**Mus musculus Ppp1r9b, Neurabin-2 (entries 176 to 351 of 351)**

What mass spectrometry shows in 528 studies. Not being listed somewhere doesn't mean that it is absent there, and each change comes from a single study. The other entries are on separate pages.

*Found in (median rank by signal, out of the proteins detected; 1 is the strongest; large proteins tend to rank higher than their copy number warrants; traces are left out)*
* lung tumor: rank 2800 of 5000 (2 studies, 2300 to 3300)
* dorsal root ganglion: rank 3500 of 7900 (3 studies, 2500 to 3600)
* anterior presomitic mesoderm: rank 3400 of 7500 (1 study)
* posterior presomitic mesoderm: rank 3400 of 7400 (1 study)
* large intestine: rank 3400 of 7300 (1 study)
* spermatocytes: rank 3400 of 7000 (1 study)
* colon: rank 3700 of 8200 (4 studies, 3100 to 4300)
* pancreatic cancer cells: rank 3400 of 7100 (1 study)
* Hoxb8 progenitor cells: rank 2800 of 4800 (1 study)
* heart: rank 3000 of 5400 (6 studies, 960 to 4500)
* calvaria: rank 2800 of 4600 (1 study)
* bone marrow: rank 3600 of 7600 (2 studies, 3100 to 4000)
* liver: rank 3300 of 6600 (15 studies, middle half 2200 to 4800)
* hematopoietic progenitor cells: rank 3300 of 6600 (1 study)
* subcutaneous adipose tissue: rank 3300 of 6200 (2 studies, 2400 to 4100)
* cytotoxic T cells: rank 3400 of 6700 (4 studies, 2800 to 3500)
* cardiac outflow tract: rank 3300 of 6200 (1 study)
* GT1-7 cells: rank 2700 of 4200 (1 study)
* IMG microglial cells: rank 3700 of 7700 (2 studies)
* lymph node T cells: rank 3500 of 7000 (1 study)
* lung adenocarcinoma cells: rank 3100 of 5500 (1 study)
* neural progenitor cells: rank 2900 of 4600 (2 studies, 1600 to 4100)
* blood myeloid cells: rank 3300 of 6000 (1 study)
* activated splenocytes: rank 3000 of 5000 (1 study)
* somites: rank 3700 of 7500 (1 study)
* sciatic nerve: rank 3500 of 6700 (4 studies, 3000 to 4000)
* cortical cultures (Mus musculus with Human alphaherpesvirus 1): rank 2800 of 4100 (1 study)
* subcutaneous white adipose tissue: rank 3400 of 6100 (3 studies, 2800 to 3400)
* cancer-associated fibroblasts: rank 3200 of 5500 (1 study)
* hepatocytes: rank 3400 of 5900 (2 studies, 1600 to 5100)
* embryonic stem cells: rank 3600 of 6400 (8 studies, middle half 3100 to 4200)
* pancreas: rank 3900 of 7900 (1 study)
* activated B cells: rank 3900 of 7800 (2 studies, 3900 to 4000)
* iKras PDAC cells: rank 3200 of 5100 (1 study)
* stomach: rank 4000 of 7700 (3 studies, 3100 to 4100)
* AML12 cells: rank 3500 of 5800 (2 studies, 2600 to 4300)
* ileum: rank 3700 of 6100 (1 study)
* small cell lung cancer cells: rank 3600 of 5700 (1 study)
* thoracic aorta: rank 4300 of 7900 (1 study)
* pancreatic epithelial cells: rank 3600 of 5400 (1 study)
* small intestine: rank 3900 of 6000 (2 studies, 3100 to 4700)
* testis: rank 4500 of 7800 (4 studies, 2900 to 5300)
* LM3 cells: rank 3900 of 5800 (1 study)
* Hepa 1-6 cells: rank 4000 of 6100 (2 studies, 2700 to 5300)
* B16 cells: rank 3800 of 5600 (1 study)
* proximal colon: rank 4000 of 5900 (1 study)
* distal colon: rank 4000 of 6000 (1 study)
* hippocampal graft (Homo sapiens with Mus musculus): rank 4600 of 7600 (1 study)
* mammary xenograft tumor (Homo sapiens with Mus musculus): rank 5100 of 8100 (1 study)
* intestinal epithelial cells: rank 4900 of 7300 (1 study)

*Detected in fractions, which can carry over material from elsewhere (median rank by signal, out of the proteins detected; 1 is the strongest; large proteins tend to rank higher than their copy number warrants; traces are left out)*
* C2C12 cells, nucleus: rank 220 of 5800 (1 study)
* hippocampus, FACS-sorted mossy fiber synaptosomes: rank 220 of 2400 (1 study)
* cerebral cortex, synaptoneurosomes: rank 420 of 5500 (2 studies, 360 to 490)
* spinal cord, insoluble fraction: rank 420 of 3800 (1 study)
* brain, synaptosomes: rank 340 of 1800 (1 study)
* hippocampus, synaptic membranes: rank 440 of 2900 (1 study)
* brain, synaptoneurosomes: rank 560 of 4300 (1 study)
* hippocampus, synaptosomes: rank 630 of 4800 (5 studies, 380 to 980)
* cerebral cortex, synaptic fraction: rank 380 of 1700 (1 study)
* striatum, synaptosomes: rank 850 of 7800 (1 study)
* cerebral cortex, synaptosomes: rank 800 of 6400 (2 studies, 510 to 1100)
* cortical neuron neurites, neurites: rank 680 of 4500 (1 study)
* cortical neuron soma, soma: rank 830 of 5800 (1 study)
* brain, membranes: rank 700 of 4000 (2 studies, 520 to 880)
* hippocampus, cytosol: rank 1100 of 7800 (1 study)
* synaptosomes: rank 680 of 3000 (1 study)
* T-cell blasts, exosomes: rank 700 of 3100 (1 study)
* prefrontal cortex, synaptic membranes: rank 710 of 3100 (1 study)
* frontal cortex, synaptosomes: rank 700 of 3000 (1 study)
* small intestinal epithelial cells, cytosol: rank 910 of 4900 (1 study)
* brain, mitochondria: rank 670 of 2400 (1 study)
* bone marrow-derived dendritic cells, phagosomes: rank 660 of 2300 (1 study)
* T-cell blasts, T-cell immunological synaptosomes: rank 810 of 3300 (1 study)
* cerebellum, synaptic membranes: rank 800 of 3000 (1 study)
* small intestinal epithelial cells, membranes: rank 1200 of 6400 (1 study)
* pancreas, soluble fraction: rank 1000 of 4000 (1 study)
* cerebral cortex, cytosol: rank 1500 of 8200 (1 study)
* lung, nuclear extract: rank 1900 of 7400 (1 study)
* embryonic stem cells, nucleus: rank 1800 of 6700 (1 study)
* kidney, nuclear extract: rank 1900 of 7200 (1 study)
* bone marrow, cytoplasm: rank 2300 of 8000 (1 study)
* brain microvessels, microvascular fragments: rank 2400 of 9100 (1 study)

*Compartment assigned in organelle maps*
* actin-binding proteins: cortical neurons

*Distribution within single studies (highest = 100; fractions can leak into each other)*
* brain 100, kidney 22, liver 12
* cultured microglia 100, BV-2 cells 49, microglia 43
* brain 100, kidney 23, liver 22
* brain 100, spleen 21, subcutaneous white adipose tissue 19, kidney 18, down to liver 9
* dorsal spinal cord 100, paw skin 60, dorsal root ganglion 32, sciatic nerve 24
* hippocampus 100, frontal cortex 87, septum 75, olfactory bulb 73, down to cerebellum 50

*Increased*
* mTOR inhibitor (5 days) vs normal E4.5 — single pre-implantation mouse embryos — 1.9x (n=4)
* interferon gamma vs untreated — cultured Kras-driven mouse cancer cells (PMXS vector control line) — 2.3x (n=3)
* lysolecithin lesion at 7 dpi vs no injection — corpus callosum of mice — 2.9x (n=4)
* lysolecithin lesion at 14 dpi vs no injection — corpus callosum of mice — 1.8x (n=5)
* 2i + LIF medium vs serum + LIF medium — 46C mouse embryonic stem cells — 1.5x (n=2)
* 8 weeks high-fat diet vs 8 weeks regular chow — epididymal visceral white adipose tissue of mice — 19x (n=5)
* 4 weeks high-fat diet then 4 weeks chow vs 8 weeks regular chow — epididymal visceral white adipose tissue of mice — 18x (n=5)
* day 4 neutrophils vs day 0 progenitors, control cells — neutrophils differentiated from mouse Hoxb8 cells for 4 days vs mouse Hoxb8 cell-derived progenitors, before differentiation — 1.6x (n=3)
* young plasma sEV injection vs PBS injection — kidney of 21-month-old male C57BL/6J mice — 1.5x (n=4)
* CDAHFD vs regular chow — liver of mice — 1.6x (n=6)
* CCl4 vs olive oil control — liver of male C57BL/6 mice — 1.7x (n=3)
* hepatocyte-specific Atg7 knockout vs control — cytoplasmic fraction of livers from 3-month-old C57BL/6 mice — 8.9x
* fast food-mimicking diet vs low-fat diet, both at 22 °C for 24 weeks — liver of adult male mice — 1.7x (n=6)
* E15.5 vs E14 — neocortex lysate of CD-1 mice — 1.5x (n=3)
* valinomycin vs vehicle — mouse NIH-3T3 fibroblasts — quantified only in Valinomycin (n=3)
* postnatal day 5 vs day 2 — oocytes isolated from mouse ovaries — 3.8x (n=6)
* Pkp2 conditional knockout vs control — right ventricle of mice — 1.4x (n=5)
* early diplotene vs late pachytene spermatocytes — sorted male germ cells from mouse testis — 2.1x (n=3)

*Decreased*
* anti-IgM (40 h) vs naive — B cells purified from lymph nodes of adult C57BL/6 mice — 2.6x (n=3)
* anti-IgM + anti-CD40 (40 h) vs naive — B cells purified from lymph nodes of adult C57BL/6 mice — 3x (n=3)
* anti-IgM + anti-CD40 + IL-4 (40 h) vs naive — B cells purified from lymph nodes of adult C57BL/6 mice — 2.1x (n=3)
* 3 months vs 1 month old, wild type — crude synaptic vesicle fraction from brains of mice — 1.4x (n=3)
* CD3/CD28 stimulation for 48 h vs not stimulated, Foxk1 knockout — CD8+ T cells from wild-type mice — 2.4x (n=4)
* Cstb knockout vs wild type — cerebellar synaptosomes of postnatal day 14 mice — 1.6x (n=5)
* DSS colitis day 80 vs healthy — decellularized extracellular matrix of colon from mice — 2.7x (n=5)
* 24 h of epiblast-like cell induction vs untreated — mouse embryonic stem cells (E14TG2a) differentiated towards epiblast-like cells — 2.3x (n=4)
* 72 h of epiblast-like cell induction vs untreated — mouse embryonic stem cells (E14TG2a) differentiated towards epiblast-like cells — 2.3x (n=4)
* 48 h vs 0 h — mouse embryonic stem cell-derived gastruloids — 2.2x (n=3)
* 72 h vs 0 h — mouse embryonic stem cell-derived gastruloids — 2.1x (n=3)
* Alpk3 W1538X mutant (control AAV9) vs wild type — hearts of adult C57BL/6J mice — 1.6x (n=5)
* 4 weeks vs 1 week of age — kidney of C57BL/6J mice — 1.5x (n=10)
* NPLC0393 vs no NPLC0393, both with CCl4 — liver of male C57BL/6 mice — 1.6x (n=3)
* 4 weeks vs 1 week of age — liver of C57BL/6J mice — 1.9x (n=10)
* osmotic stress (sucrose 450 mosm/L, 24 h) vs control medium, both mock transfected — mouse embryonic fibroblast (MEF) cells — 1.6x (n=5)
* osmotic stress (sucrose 450 mosm/L, 24 h) vs control medium, both Bpgm knockdown — mouse embryonic fibroblast (MEF) cells — 1.8x (n=5)
* 24 h 2D culture of primary hepatocytes vs whole liver — primary hepatocytes isolated from liver of adult male C57BL/6NTac mice and 2D-cultured vs liver of adult male C57BL/6NTac mice — 8.6x (n=8)
* IFN-γ activation vs resting — phagosomes isolated from RAW264.7 mouse macrophages — 1.6x (n=3)
* old vs young — back skin of mice — 1.4x (n=4)
* R6/2 vs non-carrier, both with astrocyte-targeted ZFP — striatum of mice — 5.7x (n=3)

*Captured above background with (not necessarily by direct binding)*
* astrocyte TurboID endfoot pull-down vs tdTomato control pull-down, both PBS-injected — streptavidin pull-downs of biotinylated proteins from isolated cortical blood vessels of adult mice with astrocyte-specific AAV expression — quantified only in TurboID PBS (n=3)
* TH-Cre;Rosa26-TurboID biotinylated-protein pull-down vs wild-type without TurboID — streptavidin pull-downs from brainstem of adult mice — 2.7x (n=3)
* alpha-adducin pull-down vs control IgG — co-immunoprecipitates from cultured mouse hippocampal neurons (DIV 20) — quantified only in adducin bait (n=2)
* microcystin-LR beads vs empty beads, double knockout cells — microcystin-LR bead pull-downs from mouse embryonic fibroblasts — 9.9x (n=3)
* Homer1 intrabody-TurboID vs control TurboID — biotinylated proteins captured from hippocampal CA1 pyramidal neurons of mice — 5.2x (n=4)
* BirA*-β-Pix proximity labelling vs BirA* control — streptavidin pull-downs of biotinylated proteins from mouse im-PSC-C2 pancreatic fibroblasts — quantified only in β-Pix bait (n=3)
* BirA*-palladin proximity labelling vs BirA* control — streptavidin pull-downs of biotinylated proteins from mouse im-PSC-C2 pancreatic fibroblasts — quantified only in Palladin bait (n=3)
* Hic-5-BirA* pull-down vs BirA* empty vector pull-down — streptavidin pull-downs of nuclear fractions from mouse squamous cell carcinoma cells expressing FAK — quantified only in Hic-5-BirA* (n=3)
* PP1γ antibody pull-down vs IgG control — anti-PP1γ immunoprecipitation from testis of adult C57BL/6 mice — quantified only in PP1γ IP (n=3)

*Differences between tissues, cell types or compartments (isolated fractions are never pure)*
* brain capillary fraction vs whole brain lysate — Mus musculus — 2.4x lower (n=4)
* isolated brain endothelial cells vs full brain tissue — Mus musculus — 4.4x lower (n=4)
* cerebellum vs hippocampus, males — Mus musculus synaptic membranes — 1.9x lower (n=4)
* cerebellum vs frontal cortex — Mus musculus — 1.7x lower (n=8)
* dorsal spinal cord vs dorsal root ganglia — Mus musculus — 3.1x higher (n=6)
* kidney vs brain — Mus musculus — 4.5x lower (n=2)
* kidney vs liver, ZT4 — Mus musculus nuclear extract — 3.8x higher (n=3)
* kidney vs liver, ZT7 — Mus musculus nuclear extract — 3.2x higher (n=3)
* kidney vs liver, ZT10 — Mus musculus nuclear extract — 2x higher (n=3)
* liver vs brain — Mus musculus — 8x lower (n=2)
* liver vs brain — Mus musculus — 4.7x lower (n=2)
* lung vs liver, ZT7 — Mus musculus nuclear extract — 3.4x higher (n=3)
* lung vs liver, ZT10 — Mus musculus nuclear extract — 6.1x higher (n=3)
* mesangial cells vs endothelial cells — Mus musculus — 1.7x higher (n=5)
* pDC vs cDC2 — Mus musculus — 1.7x higher (n=4)
* TIS vs parental cell lysate — Mus musculus T-cell blasts — 38x higher (n=3)
* exosomes vs parental cell lysate — Mus musculus T-cell blasts — 68x higher (n=3)
* TIS vs parental cell lysate — Mus musculus T-cell blasts — 110x higher (n=3)
* exosomes vs parental cell lysate — Mus musculus T-cell blasts — 27x higher (n=3)
* thymus vs spleen — Mus musculus — 2.3x higher (n=3)

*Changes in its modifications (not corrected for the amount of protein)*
* S100 phosphorylation (Q6R891): EPO vs untreated, wild-type JAK2 — mouse Ba/F3 pro-B cells expressing JAK2 — 1.8x higher (n=4)
* S100 phosphorylation (Q6R891): ruxolitinib and EPO vs EPO alone, wild-type JAK2 — mouse Ba/F3 pro-B cells expressing JAK2 — 6x lower (n=4)
* S100 phosphorylation (Q6R891): Ybx1 shRNA knockdown vs non-targeting shRNA — mouse Ba/F3 pro-B cells expressing JAK2 V617F — 1.6x lower (n=4)
* S100 phosphorylation (Q6R891): P301S (PS19) tauopathy model vs wild type — brain (anterior left hemisphere) of mice — 2.3x higher (n=4)
* S100 phosphorylation (Q6R891): full-length Fgfr2 overexpression vs GFP — mouse NMuMG mammary epithelial cells stably expressing the indicated construct — quantified only in Fgfr2-FL (n=4)
* S17 phosphorylation (Q6R891): TrkC D240A;D242A knock-in vs wild type — cortex of 4-6 week-old mice — 1.4x lower (n=4)
* S192 phosphorylation (Q6R891): chronic insulin vs untreated, both insulin-stimulated — mouse 3T3-L1 adipocytes differentiated in culture — 1.6x higher (n=4)
* S192 phosphorylation (Q6R891): TNF vs untreated, both insulin-stimulated — mouse 3T3-L1 adipocytes differentiated in culture — 1.5x higher (n=4)
* S192 phosphorylation (Q6R891): JAK2 V617F vs wild-type JAK2, both untreated — mouse Ba/F3 pro-B cells expressing JAK2 — 8.6x lower (n=4)
* S192 phosphorylation (Q6R891): Ybx1 shRNA knockdown vs non-targeting shRNA — mouse Ba/F3 pro-B cells expressing JAK2 V617F — 2.8x lower (n=4)
* S192 phosphorylation (Q6R891): high KCl (56 mM, 5 min) vs low KCl (5.6 mM, 5 min) — cultured hippocampal neurons from mouse embryos (DIV21) — 1.5x lower (n=4)
* S192 phosphorylation (Q6R891): 450 mOsm/l medium vs 350 mOsm/l control, both at 37 °C — quiescent primary lung fibroblasts from mice, grown to confluence in culture — 1.3x higher (n=2)
* S205 phosphorylation (Q6R891): insulin (100 nM, 10 min) vs no insulin, in control cells — mouse 3T3-L1 adipocytes differentiated in culture — 4.4x higher (n=6)
* S205 phosphorylation (Q6R891): insulin (100 nM, 10 min) vs no insulin, in dexamethasone-treated cells — mouse 3T3-L1 adipocytes differentiated in culture — 5.1x higher (n=4)
* S205 phosphorylation (Q6R891): chronic insulin vs untreated, both insulin-stimulated — mouse 3T3-L1 adipocytes differentiated in culture — 2.5x lower (n=4)
* S814 phosphorylation (Q96SB3): 4OHT induction of cRAF-ErT2 (2 h) vs non-induced, both with DMSO — Erk1-knockout, Erk2-null mouse embryonic stem cells expressing analogue-sensitive Erk2 Q103A and inducible cRAF-ErT2 — 1.8x higher (n=3)
* S94 phosphorylation (Q6R891): 450 mOsm/l medium vs 350 mOsm/l control, both at 37 °C — quiescent primary lung fibroblasts from mice, grown to confluence in culture — 1.7x higher (n=2)
* T193 phosphorylation (Q6R891): high KCl (56 mM, 5 min) vs low KCl (5.6 mM, 5 min) — cultured hippocampal neurons from mouse embryos (DIV21) — 1.5x lower (n=4)